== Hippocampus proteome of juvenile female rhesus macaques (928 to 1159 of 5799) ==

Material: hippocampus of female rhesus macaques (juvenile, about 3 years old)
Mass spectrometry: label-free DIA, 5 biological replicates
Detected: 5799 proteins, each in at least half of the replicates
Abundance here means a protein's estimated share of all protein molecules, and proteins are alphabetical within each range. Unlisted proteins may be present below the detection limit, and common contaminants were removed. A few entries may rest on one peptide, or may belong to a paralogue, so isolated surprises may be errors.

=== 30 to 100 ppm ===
A0A1D5Q0B2
A0A1D5Q0H4
A0A1D5Q513
A0A1D5Q5N1
A0A1D5Q6M9
A0A1D5Q801
A0A1D5QBF8
A0A1D5QBV0
A0A1D5QG31
A0A1D5QJC4
A0A1D5QJJ3
A0A1D5QRL3
A0A1D5QTR5
A0A1D5QV29
A0A1D5QW22
A0A1D5R044
A0A1D5R070
A0A1D5R0R4
A0A1D5R1D9
A0A1D5R456
A0A1D5R954
A0A1D5RAS1
A0A1D5RB13
A0A1D5RC58
A0A1D5RD87
A0A1D5REY6
A0A1D5RF14
A0A1D5RFW3
A0A1D5RJF7
ACADVL – Very long-chain specific acyl-CoA dehydrogenase, mitochondrial [F7D0X4]
ACBD7 – Acyl-CoA-binding domain-containing protein 7 [A0A1D5QHH2]
ACLY – ATP-citrate synthase [A0A1D5QVG7]
ACO1 – Cytoplasmic aconitate hydratase [F7HA06]
ACTN4 – Alpha-actinin-4 [H9G071]
ACTR1B – Actin related protein 1B [A0A1D5Q1K4]
ACTR3B – Actin related protein 3B [F7H2T8]
AGL – Glycogen debranching enzyme [H9EVF1]
AHRR – Programmed cell death protein 6 [H9EN72]
AMPD2 – AMP deaminase [H9FSZ2]
ANK3 – Ankyrin 3 [F7EBU2]
ANLN – Anillin [A0A1D5RIH7]
AP1M1 – AP-1 complex subunit mu-1 [F7AVN6]
AP3M2 – AP-3 complex subunit mu-2 [G7MZ72]
APP – Amyloid-beta precursor protein [F7ELT1]
ARAP1 – Phosphodiesterase [A0A1D5QD94]
ARFGAP1 – ADP-ribosylation factor GTPase-activating protein 1 [A0A1D5QWF4]
ARHGDIA – Rho GDP-dissociation inhibitor 1 [H9FB02]
ARHGEF2 – Rho guanine nucleotide exchange factor 2 [F7BYT9]
ASAH1 – Acid ceramidase [A0A1D5RCK6]
ASRGL1 – Isoaspartyl peptidase/L-asparaginase [F6SYY2]
ATP5MJ – ATP synthase membrane subunit j [F7CEF1]
ATP6V0D2 – V-type proton ATPase subunit [F7GTJ4]
BBS2 – Bardet-Biedl syndrome 2 protein homolog [A0A1D5QEZ9]
BLVRA – Biliverdin reductase A [F7H4J1]
BSCL2 – Seipin [F6RV88]
C1QBP – Complement component 1 Q subcomponent-binding protein, mitochondrial [F7HPK9]
CAD – Carbamoyl-phosphate synthetase 2, aspartate transcarbamylase, and dihydroorotase [A0A1D5QNQ2]
CASKIN1 – Caskin-1 [F6QHA2]
CCDC6 – Coiled-coil domain containing 6 [A0A1D5RKH8]
CD200 – OX-2 membrane glycoprotein [F6XT18]
CDH13 – Cadherin-13 [A0A1D5QWS5]
CDK5 – Cyclin-dependent kinase 5 [H9EQ04]
CLIC4 – Chloride intracellular channel protein [F6PP70]
CLU – Clusterin [F6S885]
CNTNAP1 – Contactin associated protein 1 [F7HIS4]
COPS7A – COP9 signalosome complex subunit 7a [F6X4K2]
CST3 – Cystatin-C [O19092]
CTNNA2 – Catenin alpha-2 [F7A9R5]
CYRIB – CYFIP related Rac1 interactor B [F6YP94]
DBNL – Drebrin-like protein [H9FTD9]
DCXR – L-xylulose reductase [H9EWZ4]
DDOST – Dolichyl-diphosphooligosaccharide--protein glycosyltransferase 48 kDa subunit [A0A1D5QM14]
DLG3 – Discs large MAGUK scaffold protein 3 [F7D6C3]
DYNC2H1 – Cytoplasmic dynein 2 heavy chain 1 [F7GFI1]
EEF1D – Elongation factor 1-delta [H9FQW9]
EGK_02056 – Saccharopine dehydrogenase-like oxidoreductase [G7MFK0]
EGK_02112 – Guanine nucleotide-binding protein subunit gamma [F6TFY2]
EGK_02585 – Signal-regulatory protein beta-1 [G7N2R8]
EGK_06100 – Scaffold-attachment factor A2 [G7NCS8]
EGK_06292 – 26S proteasome regulatory subunit 6A [G7NDF7]
EGK_08613 – Carbonic anhydrase [G7NI02]
EGK_09507 – AFG3-like protein 2 [G7NK86]
EGK_10413 – Peptidyl-prolyl cis-trans isomerase [G7NLF2]
EGK_15252 – A kinase-anchoring proteins AKAP-5 and AKAP-12 calmodulin (CaM)-binding domain-containing protein [G7MQ44]
EGK_15610 – Adhesion G protein-coupled receptor A3 [G7MSN3]
EGK_16363 – Delta-catenin [G7MUN5]
EGK_20384 – Peptidyl-prolyl cis-trans isomerase D [G7NSZ6]
EIF2B2 – Translation initiation factor eIF2B subunit beta [F7HB02]
ELAVL4 – ELAV-like protein [A0A1D5Q626]
ELOA – Large ribosomal subunit protein uL5 [A0A1D5Q6E7]
EPS15L1 – Epidermal growth factor receptor substrate 15-like 1 [F6SR49]
F6R5H2
F6S2N2
F6SHW5
F6TSQ5
F6VAQ6
F6VWI4
F6X8A9
F6Z6Q9
F6ZCC4
F7CSP8
F7ERJ8
F7FNK7 – 40S ribosomal protein S25
F7G7H4
F7HHF9 – 26S proteasome regulatory subunit 4
F7HUG3
FKBP4 – peptidylprolyl isomerase [H9ERN7]
FYN – Tyrosine-protein kinase [F7FVL2]
G7MS39
G7N3R7
G7NA88
GABARAPL2 – Gamma-aminobutyric acid receptor-associated protein-like 2 [F6W1M5]
GAD2 – Glutamate decarboxylase 2 [A0A1D5QBA0]
GAK – Cyclin-G-associated kinase [F7CHX7]
GNA13 – G protein subunit alpha 13 [H9EP41]
GNB5 – Guanine nucleotide-binding protein subunit beta-5 [F7H6T7]
GSTA4 – glutathione transferase [A0A1D5QV65]
GUCY1A2 – Guanylate cyclase soluble subunit alpha-2 [H9F9N1]
H1-4 – H1.4 linker histone, cluster member [F7HAN9]
HBQ1 – Hemoglobin subunit theta 1 [A0A140TAV0]
HINT1 – Histidine triad nucleotide-binding protein 1 [F6R248]
HNRNPH3 – Heterogeneous nuclear ribonucleoprotein H3 isoform a [F6Y030]
HNRNPM – Heterogeneous nuclear ribonucleoprotein M [F6ZI22]
HPCAL1 – Hippocalcin-like protein 1 [F6ZAW8]
HRAS – small monomeric GTPase [F7F5K9]
HSPA1L – Heat shock 70 kDa protein 1-like [F7CZ86]
HSPA2 – Heat shock-related 70 kDa protein 2 [G7MYA4]
IARS2 – Isoleucine--tRNA ligase, mitochondrial [F7CVI4]
JUP – Junction plakoglobin [F7H7V0]
KHSRP – Far upstream element-binding protein 2 [H9FCF0]
KPNB1 – Importin subunit beta-1 [H9EP23]
LGI1 – Leucine-rich glioma-inactivated protein 1 [F7GS70]
LIN7C – Protein lin-7 homolog [F7DL15]
LLGL1 – Lethal(2) giant larvae protein homolog 1 [H9ERX0]
LMNB2 – Lamin-B2 [F6R7X5]
LOC706634 – glutathione transferase [F7A219]
MAP2K4 – Dual specificity mitogen-activated protein kinase kinase 4 [A0A1D5QAU9]
MAP4 – Microtubule-associated protein [I0FRR1]
MBLAC2 – Acyl-coenzyme A thioesterase MBLAC2 [H9YVK9]
MPST – Sulfurtransferase [F7EJT9]
MRPS36 – 28S ribosomal protein S36, mitochondrial [H9YXX5]
MTHFD1 – C-1-tetrahydrofolate synthase, cytoplasmic [A0A1D5QF17]
MTX2 – Metaxin-2 [A0A1D5QU50]
MYADM – Myeloid-associated differentiation marker [G7NN51]
MYH14 – Myosin heavy chain 14 [F7BS31]
MYO18A – Unconventional myosin-XVIIIa [A0A1D5RI78]
NACA – Nascent polypeptide associated complex subunit alpha [A0A1D5QEZ4]
NCEH1 – Neutral cholesterol ester hydrolase 1 [F6PMM4]
NCS1 – Neuronal calcium sensor 1 [H9ELY0]
ND1 – NADH-ubiquinone oxidoreductase chain 1 [A0A088CFX2]
NDST1 – N-deacetylase and N-sulfotransferase 1 [F6PL92]
NDUFA13 – NADH dehydrogenase [ubiquinone] 1 alpha subcomplex subunit 13 [I0FJX5]
NDUFB7 – NADH dehydrogenase [ubiquinone] 1 beta subcomplex subunit 7 [F7E420]
NIT2 – Omega-amidase NIT2 [A0A1D5QLX2]
NLGN3 – Neuroligin 3 [G7NRV3]
NPTXR – Neuronal pentraxin receptor [H9FS44]
OGT – UDP-N-acetylglucosamine--peptide N-acetylglucosaminyltransferase 110 kDa subunit [H9G0W3]
OVGP1 – Methylosome protein WDR77 [A0A1D5R6U3]
PC – Pyruvate carboxylase [F6SC45]
PCDH1 – Protocadherin 1 [A0A1D5QHG9]
PCYT2 – Ethanolamine-phosphate cytidylyltransferase [A0A1D5R107]
PDE1A – Phosphodiesterase [A0A1D5Q5X8]
PGD – 6-phosphogluconate dehydrogenase, decarboxylating [F7GIV7]
PIP4K2A – Phosphatidylinositol 5-phosphate 4-kinase type-2 alpha [F6TM02]
PIP5K1C – Phosphatidylinositol-4-phosphate 5-kinase type 1 gamma [F6YGR3]
PITHD1 – PITH domain-containing protein 1 [F7CKL5]
PLS3 – Plastin-3 [H9ZA70]
PNPO – Pyridoxine-5'-phosphate oxidase [A0A1D5Q928]
PPFIA2 – PTPRF interacting protein alpha 2 [A0A1D5QK31]
PPFIA3 – Liprin-alpha-3 [G7NLM7]
PPME1 – Protein phosphatase methylesterase 1 [F7HS20]
PPP2R2A – Serine/threonine-protein phosphatase 2A 55 kDa regulatory subunit B [A0A1D5Q7K8]
PPP2R5E – Serine/threonine-protein phosphatase 2A 56 kDa regulatory subunit [F7GWP9]
PRKAR2B – Protein kinase cAMP-dependent type II regulatory subunit beta [F6Q503]
PSMB2 – Proteasome subunit beta [F6XJL9]
PSMB4 – Proteasome subunit beta [F7H4P3]
PSMB5 – Proteasome subunit beta [G7MX33]
PSMD14 – 26S proteasome non-ATPase regulatory subunit 14 [A0A1D5Q405]
PTGDS – Prostaglandin-H2 D-isomerase [F7EEW0]
PTPN11 – Tyrosine-protein phosphatase non-receptor type [H9FXT1]
PTPRD – Receptor-type tyrosine-protein phosphatase delta [F6PTR1]
PURB – Purine rich element binding protein B [I2CY42]
RAB1A – RAB1A, member RAS onco family [F7E770]
RAB41 – RAB41, member RAS onco family [F6SLP5]
RAB5C – small monomeric GTPase [A0A1D5QW07]
RAB6B – Ras-related protein Rab-6B [F7DHQ7]
RAB8B – small monomeric GTPase [F6YAL9]
RABGGTA – Geranylgeranyl transferase type-2 subunit alpha [H9ER04]
RAP2A – Ras-related protein Rap-2 [H9FBQ9]
RAP2B – Ras-related protein Rap-2 [H9EUA4]
REEP5 – Receptor expression-enhancing protein [F6VJ89]
RFX2 – DNA-binding protein RFX2 [F7HG90]
RHOG – Rho-related GTP-binding protein RhoG [F6ZFI9]
ROGDI – Protein rogdi homolog [F7EM13]
RPL27 – 60S ribosomal protein L27 [F7GZ82]
RPL7 – Large ribosomal subunit protein uL30 [F7DC09]
RPS11 – Small ribosomal subunit protein uS17 [F6T7U9]
RPS16 – Small ribosomal subunit protein uS9 [F6T928]
RPS2 – Small ribosomal subunit protein uS5 [A0A1D5QCW5]
SARS1 – Serine--tRNA ligase, cytoplasmic [H9FY84]
SBF1 – SET binding factor 1 [F7H546]
SCAI – Protein SCAI [A0A1D5Q8V0]
SCG2 – Secretogranin-2 [F6ZTY9]
SCN2A – Sodium voltage-gated channel alpha subunit 2 [A0A1D5QCV1]
SEPTIN6 – Septin [F6TJ60]
SFPQ – Splicing factor proline and glutamine rich [F6SSM0]
SFXN5 – Sidoreflexin [A0A1D5R390]
SHISA4 – Shisa family member 4 [F6TZ63]
SLC16A9 – Monocarboxylate transporter 9 [F7DI89]
SLC25A1 – Tricarboxylate transport protein, mitochondrial [A0A1D5RH47]
SLC25A10 – Mitochondrial dicarboxylate carrier [F7H0R4]
SLC25A51 – Mitochondrial carrier triple repeat protein 1 [F7F3D4]
SLC6A17 – Transporter [G7MIF5]
SNRPD2 – Small nuclear ribonucleoprotein Sm D2 [G7NMY8]
SRCIN1 – SRC kinase signaling inhibitor 1 [F7AKD9]
SRSF1 – Serine/arginine-rich splicing factor 1 [F6R520]
TFAM – Transcription factor A, mitochondrial [F7FXP0]
TRIM72 – RNA-binding protein FUS [F6T5U5]
TST – Sulfurtransferase [F7ENR1]
TUBA8 – Tubulin alpha chain [F6SAA0]
TXNDC17 – Thioredoxin domain-containing protein 17 [A0A1D5RCZ3]
TXNL1 – Thioredoxin-like protein 1 [A0A1D5R8L9]
USP14 – Ubiquitin carboxyl-terminal hydrolase [A0A1D5QG07]
VAPB – VAMP associated protein B and C [F7ATW4]
VPS26A – VPS26, retromer complex component A [H9EPD6]
VPS29 – Vacuolar protein sorting-associated protein 29 [A0A1D5QIR8]
VWA5A – von Willebrand factor A domain-containing protein 5A [G7NCN9]
WIPF3 – WAS/WASL interacting protein family member 3 [A0A1D5RB54]
XPNPEP1 – X-prolyl aminopeptidase 1 [F7DGY1]
XRCC6 – X-ray repair cross-complementing protein 6 [H9ET71]
YARS1 – Tyrosine--tRNA ligase [G7MI96]
YJEFN3 – NADH dehydrogenase [ubiquinone] 1 alpha subcomplex subunit 13 [A0A1D5QUP9]